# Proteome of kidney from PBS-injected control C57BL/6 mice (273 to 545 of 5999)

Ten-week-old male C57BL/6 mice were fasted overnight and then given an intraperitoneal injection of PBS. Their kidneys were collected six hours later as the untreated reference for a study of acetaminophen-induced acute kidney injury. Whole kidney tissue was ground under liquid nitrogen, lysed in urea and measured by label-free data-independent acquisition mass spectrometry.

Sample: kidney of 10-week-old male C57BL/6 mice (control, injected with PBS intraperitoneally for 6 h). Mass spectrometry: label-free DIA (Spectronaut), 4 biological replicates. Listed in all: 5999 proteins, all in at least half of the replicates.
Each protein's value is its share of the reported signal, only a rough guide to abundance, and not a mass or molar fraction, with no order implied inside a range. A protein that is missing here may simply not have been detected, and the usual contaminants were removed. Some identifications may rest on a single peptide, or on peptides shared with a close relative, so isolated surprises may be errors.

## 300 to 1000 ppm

| Gene | Protein id | Name |
| --- | --- | --- |
| Aass | Q99K67 | Alpha-aminoadipic semialdehyde synthase, mitochondrial |
| Abat | P61922 | 4-aminobutyrate aminotransferase, mitochondrial |
| Abcd3 | P55096 | ATP-binding cassette sub-family D member 3 |
| Abcg2 | Q7TMS5 | Broad substrate specificity ATP-binding cassette transporter ABCG2 |
| Acaa1b | Q8VCH0 | 3-ketoacyl-CoA thiolase B, peroxisomal |
| Acad10 | Q8K370 | Acyl-CoA dehydrogenase family member 10 |
| Acad11 | Q80XL6 | Acyl-CoA dehydrogenase family member 11 |
| Acad8 | Q9D7B6 | Isobutyryl-CoA dehydrogenase, mitochondrial |
| Acnat1 | A2AKK5 | Acyl-coenzyme A amino acid N-acyltransferase 1 |
| Acot2 | Q9QYR9 | Acyl-coenzyme A thioesterase 2, mitochondrial |
| Acp1 | Q9D358 | Low molecular weight phosphotyrosine protein phosphatase |
| Acsl5 | Q8JZR0 | Long-chain-fatty-acid--CoA ligase 5 |
| Acsm1 | Q91VA0 | Acyl-coenzyme A synthetase ACSM1, mitochondrial |
| Actr2 | P61161 | Actin-related protein 2 |
| Actr3 | Q99JY9 | Actin-related protein 3 |
| Aifm1 | Q9Z0X1 | Apoptosis-inducing factor 1, mitochondrial |
| Ak1 | Q9R0Y5 | Adenylate kinase isoenzyme 1 |
| Ak2 | Q9WTP6 | Adenylate kinase 2, mitochondrial |
| Ak4 | Q9WUR9 | Adenylate kinase 4, mitochondrial |
| Akr7a2 | Q8CG76 | Aflatoxin B1 aldehyde reductase member 2 |
| Aldh5a1 | Q8BWF0 | Succinate-semialdehyde dehydrogenase, mitochondrial |
| Aldh7a1 | Q9DBF1 | Alpha-aminoadipic semialdehyde dehydrogenase |
| Aldh8a1 | Q8BH00 | 2-aminomuconic semialdehyde dehydrogenase |
| Alpl | P09242 | Alkaline phosphatase, tissue-nonspecific isozyme |
| Anxa11 | P97384 | Annexin A11 |
| Anxa6 | P14824 | Annexin A6 |
| Anxa7 | Q07076 | Annexin A7 |
| Ap2b1 | Q9DBG3 | AP-2 complex subunit beta |
| Apeh | Q8R146 | Acylamino-acid-releasing enzyme |
| Apoa4 | P06728 | Apolipoprotein A-IV |
| Apoo | Q9DCZ4 | MICOS complex subunit Mic26 |
| Arhgdia | Q99PT1 | Rho GDP-dissociation inhibitor 1 |
| Arpc4 | P59999 | Actin-related protein 2/3 complex subunit 4 |
| Asl | Q91YI0 | Argininosuccinate lyase |
| Atp2a2 | O55143 | Sarcoplasmic/endoplasmic reticulum calcium ATPase 2 |
| Atp5mg | Q9CPQ8 | ATP synthase F(0) complex subunit g, mitochondrial |
| Atp5mk | Q78IK2 | ATP synthase F(0) complex subunit k, mitochondrial |
| Atp6v0a4 | Q920R6 | V-type proton ATPase 116 kDa subunit a 4 |
| Atp6v0d1 | P51863 | V-type proton ATPase subunit d 1 |
| Atp6v1e1 | P50518 | V-type proton ATPase subunit E 1 |
| Atp6v1f | Q9D1K2 | V-type proton ATPase subunit F |
| Atp6v1h | Q8BVE3 | V-type proton ATPase subunit H |
| Auh | Q9JLZ3 | Methylglutaconyl-CoA hydratase, mitochondrial |
| Baiap2 | Q8BKX1 | BAR/IMD domain-containing adapter protein 2 |
| Bcat2 | O35855 | Branched-chain-amino-acid aminotransferase, mitochondrial |
| Bpnt1 | Q9Z0S1 | 3'(2'),5'-bisphosphate nucleotidase 1 |
| Bsg | P18572 | Basigin |
| C3 | P01027 | Complement C3 |
| Ca2 | P00920 | Carbonic anhydrase 2 |
| Calm1/Calm2/Calm3 | P0DP26 | Calmodulin-1 |
| Canx | P35564 | Calnexin |
| Cap1 | P40124 | Adenylyl cyclase-associated protein 1 |
| Capg | P24452 | Macrophage-capping protein |
| Capzb | P47757 | F-actin-capping protein subunit beta |
| Cbr1 | P48758 | Carbonyl reductase [NADPH] 1 |
| Cct3 | P80318 | T-complex protein 1 subunit gamma |
| Cct8 | P42932 | T-complex protein 1 subunit theta |
| Cdc42 | P60766 | Cell division control protein 42 homolog |
| Ces1c | P23953 | Carboxylesterase 1C |
| Ces1d | Q8VCT4 | Carboxylesterase 1D |
| Chchd3 | Q9CRB9 | MICOS complex subunit Mic19 |
| Cisd1 | Q91WS0 | CDGSH iron-sulfur domain-containing protein 1 |
| Cltb | Q6IRU5 | Clathrin light chain B |
| Clybl | Q8R4N0 | Citramalyl-CoA lyase, mitochondrial |
| Cndp2 | Q9D1A2 | Cytosolic non-specific dipeptidase |
| Coasy | Q9DBL7 | Bifunctional coenzyme A synthase |
| Col18a1 | P39061 | Collagen alpha-1(XVIII) chain |
| Cotl1 | Q9CQI6 | Coactosin-like protein |
| Cox4i1 | P19783 | Cytochrome c oxidase subunit 4 isoform 1, mitochondrial |
| Cpt1a | P97742 | Carnitine O-palmitoyltransferase 1, liver isoform |
| Cpt2 | P52825 | Carnitine O-palmitoyltransferase 2, mitochondrial |
| Cryzl2 | Q3UNZ8 | Quinone oxidoreductase-like protein 2 |
| Csad | Q9DBE0 | Cysteine sulfinic acid decarboxylase |
| Ctsb | P10605 | Cathepsin B |
| Ctsd | P18242 | Cathepsin D |
| Cubn | Q9JLB4 | Cubilin |
| Cyp4a10 | O88833 | Cytochrome P450 4A10 |
| Cyp4b1 | Q64462 | Cytochrome P450 4B1 |
| Dab2 | P98078 | Disabled homolog 2 |
| Dao | P18894 | D-amino-acid oxidase |
| Dapk1 | Q80YE7 | Death-associated protein kinase 1 |
| Dbi | P31786 | Acyl-CoA-binding protein |
| Ddah1 | Q9CWS0 | N(G),N(G)-dimethylarginine dimethylaminohydrolase 1 |
| Ddost | O54734 | Dolichyl-diphosphooligosaccharide--protein glycosyltransferase 48 kDa subunit |
| Ddx39b | Q9Z1N5 | Spliceosome RNA helicase Ddx39b |
| Dhrs4 | Q99LB2 | Dehydrogenase/reductase SDR family member 4 |
| Dpp4 | P28843 | Dipeptidyl peptidase 4 |
| Dstn | Q9R0P5 | Destrin |
| Echdc2 | Q3TLP5 | Enoyl-CoA hydratase domain-containing protein 2, mitochondrial |
| Eci1 | P42125 | Enoyl-CoA delta isomerase 1, mitochondrial |
| Eci3 | Q78JN3 | Enoyl-CoA delta isomerase 3, peroxisomal |
| Ehd3 | Q9QXY6 | EH domain-containing protein 3 |
| Ehd4 | Q9EQP2 | EH domain-containing protein 4 |
| Enpep | P16406 | Glutamyl aminopeptidase |
| Ephx2 | P34914 | Bifunctional epoxide hydrolase 2 |
| Ethe1 | Q9DCM0 | Persulfide dioxygenase ETHE1, mitochondrial |
| Ezr | P26040 | Ezrin |
| Fabp3 | P11404 | Fatty acid-binding protein, heart |
| Fga | E9PV24 | Fibrinogen alpha chain |
| Fgb | Q8K0E8 | Fibrinogen beta chain |
| Fgg | Q8VCM7 | Fibrinogen gamma chain |
| Fkbp2 | P45878 | Peptidyl-prolyl cis-trans isomerase FKBP2 |
| Flna | Q8BTM8 | Filamin-A |
| Flnb | Q80X90 | Filamin-B |
| Fmo1 | P50285 | Flavin-containing monooxygenase 1 |
| Ftl1 | P29391 | Ferritin light chain 1 |
| Ganab | Q8BHN3 | Neutral alpha-glucosidase AB |
| Gatm | Q9D964 | Glycine amidinotransferase, mitochondrial |
| Gclc | P97494 | Glutamate--cysteine ligase catalytic subunit |
| Gcsh | Q91WK5 | Glycine cleavage system H protein, mitochondrial |
| Glul | P15105 | Glutamine synthetase |
| Gnb1 | P62874 | Guanine nucleotide-binding protein G(I)/G(S)/G(T) subunit beta-1 |
| Got1 | P05201 | Aspartate aminotransferase, cytoplasmic |
| Gpi | P06745 | Glucose-6-phosphate isomerase |
| Gpm6a | P35802 | Neuronal membrane glycoprotein M6-a |
| Gpx4 | O70325 | Phospholipid hydroperoxide glutathione peroxidase GPX4 |
| Gsr | P47791 | Glutathione reductase, mitochondrial |
| Gss | P51855 | Glutathione synthetase |
| Gstk1 | Q9DCM2 | Glutathione S-transferase kappa 1 |
| Gsto1 | O09131 | Glutathione S-transferase omega-1 |
| Gstz1 | Q9WVL0 | Maleylacetoacetate isomerase |
| Haao | Q78JT3 | 3-hydroxyanthranilate 3,4-dioxygenase |
| Hbb-y | P02104 | Hemoglobin subunit epsilon-Y2 |
| Hibch | Q8QZS1 | 3-hydroxyisobutyryl-CoA hydrolase, mitochondrial |
| Hk1 | P17710 | Hexokinase-1 |
| Hmgcs2 | P54869 | Hydroxymethylglutaryl-CoA synthase, mitochondrial |
| Hnrnpa3 | Q8BG05 | Heterogeneous nuclear ribonucleoprotein A3 |
| Hnrnpu | Q8VEK3 | Heterogeneous nuclear ribonucleoprotein U |
| Hsd11b2 | P51661 | 11-beta-hydroxysteroid dehydrogenase type 2 |
| Hsd17b10 | O08756 | 3-hydroxyacyl-CoA dehydrogenase type-2 |
| Hsp90aa1 | P07901 | Heat shock protein HSP 90-alpha |
| Hspa1b | P17879 | Heat shock 70 kDa protein 1B |
| Ighg1 | P01868 | Ig gamma-1 chain C region secreted form |
| Ighg2b | P01867 | Immunoglobulin heavy constant gamma 2B |
| Inmt | P40936 | Indolethylamine N-methyltransferase |
| Isoc2a | P85094 | Isochorismatase domain-containing protein 2A |
| Khk | P97328 | Ketohexokinase |
| Kng1 | O08677 | Kininogen-1 |
| Krt18 | P05784 | Keratin, type I cytoskeletal 18 |
| Ldhd | Q7TNG8 | Probable D-lactate dehydrogenase, mitochondrial |
| Lgals1 | P16045 | Galectin-1 |
| Lmna | P48678 | Prelamin-A/C |
| Lyplal1 | Q3UFF7 | Lysophospholipase-like protein 1 |
| Macroh2a1 | Q9QZQ8 | Core histone macro-H2A.1 |
| Mal2 | Q8BI08 | Protein MAL2 |
| Mccc2 | Q3ULD5 | Methylcrotonoyl-CoA carboxylase beta chain, mitochondrial |
| Me1 | P06801 | NADP-dependent malic enzyme |
| Mettl26 | Q9DCS2 | Methyltransferase-like 26 |
| Miox | Q9QXN5 | Inositol oxygenase |
| Mpst | Q99J99 | 3-mercaptopyruvate sulfurtransferase |
| Msra | Q9D6Y7 | Mitochondrial peptide methionine sulfoxide reductase |
| Mt-Cyb | P00158 | Cytochrome b |
| Mthfd1 | Q922D8 | C-1-tetrahydrofolate synthase, cytoplasmic |
| Myh10 | Q61879 | Myosin-10 |
| Myh11 | O08638 | Myosin-11 |
| Myl6 | Q60605 | Myosin light polypeptide 6 |
| Myl6b | Q8CI43 | Myosin light chain 6B |
| Myo1c | Q9WTI7 | Unconventional myosin-Ic |
| Myo6 | Q64331 | Unconventional myosin-VI |
| Myo7b | Q99MZ6 | Unconventional myosin-VIIb |
| Napsa | O09043 | Napsin-A |
| Nccrp1 | G3X9C2 | F-box only protein 50 |
| Nceh1 | Q8BLF1 | Neutral cholesterol ester hydrolase 1 |
| Ncl | P09405 | Nucleolin |
| Ndufa5 | Q9CPP6 | NADH dehydrogenase [ubiquinone] 1 alpha subcomplex subunit 5 |
| Ndufa7 | Q9Z1P6 | NADH dehydrogenase [ubiquinone] 1 alpha subcomplex subunit 7 |
| Ndufa9 | Q9DC69 | NADH dehydrogenase [ubiquinone] 1 alpha subcomplex subunit 9, mitochondrial |
| Ndufb7 | Q9CR61 | NADH dehydrogenase [ubiquinone] 1 beta subcomplex subunit 7 |
| Ndufb8 | Q9D6J5 | NADH dehydrogenase [ubiquinone] 1 beta subcomplex subunit 8, mitochondrial |
| Ndufb9 | Q9CQJ8 | NADH dehydrogenase [ubiquinone] 1 beta subcomplex subunit 9 |
| Ndufs4 | Q9CXZ1 | NADH dehydrogenase [ubiquinone] iron-sulfur protein 4, mitochondrial |
| Nid1 | P10493 | Nidogen-1 |
| Nipsnap2 | O55126 | Protein NipSnap homolog 2 |
| Nit1 | Q8VDK1 | Deaminated glutathione amidase |
| Nit2 | Q9JHW2 | Omega-amidase NIT2 |
| Nme1 | P15532 | Nucleoside diphosphate kinase A |
| Oplah | Q8K010 | 5-oxoprolinase |
| P4hb | P09103 | Protein disulfide-isomerase |
| Pabpc1 | P29341 | Polyadenylate-binding protein 1 |
| Pah | P16331 | Phenylalanine-4-hydroxylase |
| Paics | Q9DCL9 | Bifunctional phosphoribosylaminoimidazole carboxylase/phosphoribosylaminoimidazole succinocarboxamide synthetase |
| Papss2 | O88428 | Bifunctional 3'-phosphoadenosine 5'-phosphosulfate synthase 2 |
| Pbld2 | Q9CXN7 | Phenazine biosynthesis-like domain-containing protein 2 |
| Pcbd1 | P61458 | Pterin-4-alpha-carbinolamine dehydratase |
| Pcbp1 | P60335 | Poly(rC)-binding protein 1 |
| Pcbp2 | Q61990 | Poly(rC)-binding protein 2 |
| Pdxk | Q8K183 | Pyridoxal kinase |
| Pdzk1ip1 | Q9CQH0 | PDZK1-interacting protein 1 |
| Pgls | Q9CQ60 | 6-phosphogluconolactonase |
| Pgm1 | Q9D0F9 | Phosphoglucomutase-1 |
| Por | P37040 | NADPH--cytochrome P450 reductase |
| Ppib | P24369 | Peptidyl-prolyl cis-trans isomerase B |
| Ppp2cb/Ppp2ca | P62715 | Serine/threonine-protein phosphatase 2A catalytic subunit beta isoform |
| Psma1 | Q9R1P4 | Proteasome subunit alpha type-1 |
| Psmc4 | P54775 | 26S proteasome regulatory subunit 6B |
| Pura | P42669 | Transcriptional activator protein Pur-alpha |
| Qdpr | Q8BVI4 | Dihydropteridine reductase |
| Rab14 | Q91V41 | Ras-related protein Rab-14 |
| Rab1a | P62821 | Ras-related protein Rab-1A |
| Rab7a | P51150 | Ras-related protein Rab-7a |
| Rac2 | Q05144 | Ras-related C3 botulinum toxin substrate 2 |
| Ran | P62827 | GTP-binding nuclear protein Ran |
| Rap1a/Rap1b | P62835 | Ras-related protein Rap-1A |
| Rdh16 | O54909 | Retinol dehydrogenase 16 |
| Rpl13 | P47963 | Large ribosomal subunit protein eL13 |
| Rpl14 | Q9CR57 | Large ribosomal subunit protein eL14 |
| Rpl22 | P67984 | Large ribosomal subunit protein eL22 |
| Rpl27a | P14115 | Large ribosomal subunit protein uL15 |
| Rpl35 | Q6ZWV7 | Large ribosomal subunit protein uL29 |
| Rpl4 | Q9D8E6 | Large ribosomal subunit protein uL4 |
| Rpl6 | P47911 | Large ribosomal subunit protein eL6 |
| Rpl7 | P14148 | Large ribosomal subunit protein uL30 |
| Rplp0 | P14869 | Large ribosomal subunit protein uL10 |
| Rpn1 | Q91YQ5 | Dolichyl-diphosphooligosaccharide--protein glycosyltransferase subunit 1 |
| Rps13 | P62301 | Small ribosomal subunit protein uS15 |
| Rps16 | P14131 | Small ribosomal subunit protein uS9 |
| Rps19 | Q9CZX8 | Small ribosomal subunit protein eS19 |
| Rps2 | P25444 | Small ribosomal subunit protein uS5 |
| Rps20 | P60867 | Small ribosomal subunit protein uS10 |
| Rps21 | Q9CQR2 | Small ribosomal subunit protein eS21 |
| Rps25 | P62852 | Small ribosomal subunit protein eS25 |
| Rps3 | P62908 | Small ribosomal subunit protein uS3 |
| Rps6 | P62754 | Small ribosomal subunit protein eS6 |
| Rpsa | P14206 | Small ribosomal subunit protein uS2 |
| S100a10 | P08207 | Protein S100-A10 |
| S100g | P97816 | Protein S100-G |
| Samm50 | Q8BGH2 | Sorting and assembly machinery component 50 homolog |
| Serpina1b | P22599 | Alpha-1-antitrypsin 1-2 |
| Serpina1d | Q00897 | Alpha-1-antitrypsin 1-4 |
| Serpinc1 | P32261 | Antithrombin-III |
| Sh3bgrl3 | Q91VW3 | SH3 domain-binding glutamic acid-rich-like protein 3 |
| Shmt2 | Q9CZN7 | Serine hydroxymethyltransferase, mitochondrial |
| Slc22a12 | Q8CFZ5 | Solute carrier family 22 member 12 |
| Slc22a19 | Q8VCA0 | Solute carrier family 22 member 19 |
| Slc22a2 | O70577 | Solute carrier family 22 member 2 |
| Slc25a10 | Q9QZD8 | Mitochondrial dicarboxylate carrier |
| Slc25a11 | Q9CR62 | Mitochondrial 2-oxoglutarate/malate carrier protein |
| Slc25a12 | Q8BH59 | Electrogenic aspartate/glutamate antiporter SLC25A12, mitochondrial |
| Slc4a4 | O88343 | Electrogenic sodium bicarbonate cotransporter 1 |
| Slc5a2 | Q923I7 | Sodium/glucose cotransporter 2 |
| Slc6a19 | Q9D687 | Sodium-dependent neutral amino acid transporter B(0)AT1 |
| Sod2 | P09671 | Superoxide dismutase [Mn], mitochondrial |
| Spr | Q64105 | Sepiapterin reductase |
| Sptbn1 | Q62261 | Spectrin beta chain, non-erythrocytic 1 |
| Sqor | Q9R112 | Sulfide:quinone oxidoreductase, mitochondrial |
| Srsf1 | Q6PDM2 | Serine/arginine-rich splicing factor 1 |
| Sumo2/Sumo3 | P61957 | Small ubiquitin-related modifier 2 |
| Taldo1 | Q93092 | Transaldolase |
| Tgm2 | P21981 | Protein-glutamine gamma-glutamyltransferase 2 |
| Thnsl2 | Q80W22 | Threonine synthase-like 2 |
| Tkfc | Q8VC30 | Triokinase/FMN cyclase |
| Tkt | P40142 | Transketolase |
| Tln1 | P26039 | Talin-1 |
| Tmed10 | Q9D1D4 | Transmembrane emp24 domain-containing protein 10 |
| Tpm1 | P58771 | Tropomyosin alpha-1 chain |
| Tpm4 | Q6IRU2 | Tropomyosin alpha-4 chain |
| Tspan8 | Q8R3G9 | Tetraspanin-8 |
| Tst | P52196 | Thiosulfate sulfurtransferase |
| Ttr | P07309 | Transthyretin |
| Tubb2a | Q7TMM9 | Tubulin beta-2A chain |
| Txnrd1 | Q9JMH6 | Thioredoxin reductase 1, cytoplasmic |
| Uba1 | Q02053 | Ubiquitin-like modifier-activating enzyme 1 |
| Ugt3a2 | Q8JZZ0 | UDP-glucuronosyltransferase 3A2 |
| Umod | Q91X17 | Uromodulin |
| Uqcrfs1 | Q9CR68 | Cytochrome b-c1 complex subunit Rieske, mitochondrial |
| Uqcrq | Q9CQ69 | Cytochrome b-c1 complex subunit 8 |
| Vcl | Q64727 | Vinculin |
| Vdac3 | Q60931 | Non-selective voltage-gated ion channel VDAC3 |
| Vwa8 | Q8CC88 | von Willebrand factor A domain-containing protein 8 |
| Wdr1 | O88342 | WD repeat-containing protein 1 |
| Xpnpep1 | Q6P1B1 | Xaa-Pro aminopeptidase 1 |
| Ywhaq | P68254 | 14-3-3 protein theta |
| Ywhaz | P63101 | 14-3-3 protein zeta/delta |